== Cx3cl1 – Fractalkine, Mus musculus ==

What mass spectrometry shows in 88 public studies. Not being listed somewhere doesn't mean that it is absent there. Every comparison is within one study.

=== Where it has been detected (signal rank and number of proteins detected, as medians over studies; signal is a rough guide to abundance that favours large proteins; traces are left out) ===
- cerebrospinal fluid; no. 280 of 1500 (6 studies, 88 to 430)
- hippocampal neurons; no. 1700 of 8000 (1 study)
- microglia; no. 1700 of 6100 (6 studies, 860 to 3300)
- cortico-hippocampal neurons; no. 1800 of 3800 (1 study)
- cortical neurons; no. 3200 of 8600 (1 study)
- intestinal crypts; no. 2300 of 4100 (1 study)
- GT1-7 cells; no. 2200 of 3700 (1 study)
- cultured hippocampal neurons; no. 2400 of 4400 (1 study)
- mixed forebrain culture; no. 2100 of 3300 (1 study)
- cerebral cortex; no. 3300 of 6700 (8 studies, middle half 2000 to 4000)
- hippocampus; no. 3100 of 5400 (12 studies, middle half 2600 to 3200)
- forebrain excitatory neurons; no. 3100 of 4700 (1 study)
- colon epithelial cells; no. 3800 of 6800 (1 study)
- brain; no. 3900 of 6300 (16 studies, middle half 2800 to 4500)
- brain endothelial cells; no. 3700 of 5500 (1 study)
- nucleus accumbens; no. 3700 of 5400 (1 study)
- prefrontal cortex; no. 4000 of 6400 (1 study)
- retina; no. 3900 of 5900 (2 studies, 2700 to 5000)
- cortex; no. 4100 of 6700 (1 study)
- embryonic fibroblasts; no. 4500 of 7700 (5 studies, 4200 to 4800)
- lung; no. 4300 of 7000 (5 studies, 3100 to 5800)
- glomeruli; no. 5400 of 9700 (1 study)
- colon; no. 5700 of 9400 (2 studies, 5400 to 6000)
- thalamus; no. 5600 of 8800 (1 study)
- kidney; no. 5400 of 8100 (2 studies, 4000 to 6700)
- kidney glomerulus; no. 5900 of 8800 (1 study)
- liver; no. 7400 of 11000 (1 study)

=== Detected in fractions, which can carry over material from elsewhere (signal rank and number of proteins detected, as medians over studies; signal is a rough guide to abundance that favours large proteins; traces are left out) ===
- 8661 pancreatic cancer cells, culture medium; no. 110 of 2600 (1 study)
- prostate organoids, culture medium; no. 69 of 310 (1 study)
- pancreatic cancer cells, culture medium; no. 280 of 2800 (1 study)
- 3T3-J2 fibroblasts, culture medium; no. 210 of 1100 (1 study)
- reprogrammed hepatocytes, culture medium; no. 490 of 1700 (1 study)
- astrocytes, culture medium; no. 740 of 3400 (1 study)
- GT1-7 cells, mitochondria; no. 800 of 3400 (1 study)
- brain, extracellular vesicles; no. 850 of 3700 (1 study)
- 9091 pancreatic cancer cells, culture medium; no. 800 of 2700 (1 study)
- cortical neuron soma, soma; no. 1700 of 5800 (1 study)

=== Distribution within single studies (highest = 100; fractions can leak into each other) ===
- microglia 100
- cerebral cortex 100, hippocampus 93, cerebellum 21

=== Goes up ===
- low-quality vs standard-quality feeder layer, medium at 16 h — conditioned medium of lethally irradiated mouse 3T3-J2 fibroblast feeder cells — 2.4× (n=3)
- 4 weeks vs 1 week of age — brain of C57BL/6J mice — 2× (n=9)
- T-cadherin siRNA vs control siRNA — C2C12 mouse myotubes — 1.5× (n=4)
- insulin (10 nM, 6 h) vs untreated — conditioned serum-free medium of differentiated C2C12 myotubes — 2.1× (n=5)
- pexidartinib (PLX3397) microglia depletion vs untreated control — cerebrospinal fluid of 3-month-old C57BL/6J mice — 10× (n=9)
- 4 weeks vs 1 week of age — kidney of C57BL/6J mice — 2× (n=10)
- ischemia-reperfusion injury vs sham, both on control diet — kidney of male mice — 1.7× (n=3)
- 450 mOsm/l medium vs 350 mOsm/l control, both at 37 °C — quiescent primary lung fibroblasts from mice, grown to confluence in culture — 1.7× (n=2)
- 32 °C vs 37 °C, both in 350 mOsm/l medium — quiescent primary lung fibroblasts from mice, grown to confluence in culture — 1.5× (n=2)
- Cln3Δex7/8 homozygous vs control, at 12 months of age — acutely isolated (CD11b MACS) microglia from mice — 1.5× (n=4)
- bafilomycin A1 added to SBI-0206569 and SAR405 vs SBI-0206569 and SAR405 alone — mixed forebrain cultures from mouse — 2.5× (n=5)
- 10% vs 1% fetal calf serum (48 h) — mouse NIH 3T3 fibroblasts — 6.5× (n=3)
- doxycycline-induced ERG expression vs untreated — secreted proteins in conditioned medium of mouse prostate organoids carrying a doxycycline-inducible ERG vector — 2.3× (n=4)

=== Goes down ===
- trametinib plus nintedanib (3 days) vs untreated — secreted proteins in concentrated culture supernatant of mouse 9091 pancreatic cancer cells — 1.6× (n=3)
- 200 nM halofuginone (5 h) vs untreated, in eIF2α A/A cells — mouse embryonic fibroblasts with non-phosphorylatable eIF2α (S51A, A/A) — 1.5× (n=2)
- bleomycin-induced fibrosis at day 28 vs healthy day 0 — lung tissue of mice — 3.6× (n=4)
- osmotic stress (sucrose 450 mosm/L, 24 h) vs control medium, both Bpgm knockdown — mouse embryonic fibroblast (MEF) cells — 2.7× (n=5)
- APP NL-G-F knock-in vs wild type, 6 months old — CD11b-positive microglia isolated from cerebrum of mice — 2.2× (n=3)
- APP NL-G-F knock-in vs wild type, 12 months old — CD11b-positive microglia isolated from cerebrum of mice — 4.1× (n=3)
- BB94 vs DMSO — conditioned medium of cultured pancreatic cancer cells derived from KPCP mouse tumors — 11× (n=3)

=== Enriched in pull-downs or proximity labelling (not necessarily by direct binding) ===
- anti-IgLON5 antibody-induced IgLON5 cluster proximity labeling vs control IgG labeling — primary hippocampal neurons from wild-type neonatal mice cultured to DIV12, biotinylated by antibody-guided proximity labeling — 4.8× (n=4)

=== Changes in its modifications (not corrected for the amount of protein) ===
- S168 O-GalNAc glycosylation (O35188): Galnt3 knockout vs wild type — submandibular gland of six-month-old male mice — 1.5× higher (n=2)
- S262 phosphorylation (O35188): dexamethasone vs untreated, both insulin-stimulated — mouse 3T3-L1 adipocytes differentiated in culture — 4.2× lower (n=4)
- S262 phosphorylation (O35188): TNF vs untreated, both insulin-stimulated — mouse 3T3-L1 adipocytes differentiated in culture — 5.3× higher (n=4)
- S262 phosphorylation (O35188): dexamethasone vs untreated, both unstimulated — mouse 3T3-L1 adipocytes differentiated in culture — 3.9× lower (n=4)
- S262 phosphorylation (O35188): TNF vs untreated, both unstimulated — mouse 3T3-L1 adipocytes differentiated in culture — 4.1× higher (n=4)
- S262 phosphorylation (O35188): HBSS starvation (1 h) vs fed DMEM, in ULK1-re-expressing cells — ULK1/ULK2 double knockout mouse embryonic fibroblasts — 2.6× lower (n=5)
- S285 O-GalNAc glycosylation (O35188): Galnt3 knockout vs wild type — submandibular gland of six-month-old female mice — 1.7× lower (n=2)
- S285 O-GalNAc glycosylation (O35188): Galnt3 knockout vs wild type — submandibular gland of six-month-old male mice — 2.7× lower (n=2)
- T169 O-GalNAc glycosylation (O35188): Galnt3 knockout vs wild type — submandibular gland of six-month-old male mice — 1.4× higher (n=2)
- T235 O-GalNAc glycosylation (O35188): Galnt3 knockout vs wild type — submandibular gland of six-month-old male mice — 2.2× lower (n=2)
- Y390 phosphotyrosine (O35188): Fgfr2 lacking exon 18 vs full-length Fgfr2 — mouse NMuMG mammary epithelial cells stably expressing the indicated construct — 1.7× higher (n=3)